Title: Daphnia magna APZ42_026889 (Glutamine gamma-glutamyltransferase Z) [A0A162DAJ7]

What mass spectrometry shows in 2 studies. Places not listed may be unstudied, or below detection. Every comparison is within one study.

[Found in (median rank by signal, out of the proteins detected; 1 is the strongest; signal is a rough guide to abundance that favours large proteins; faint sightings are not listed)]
* whole body: rank 970 of 4400 (1 study)
* whole organism: rank 710 of 2300 (1 study)
* gut: rank 1900 of 5000 (1 study)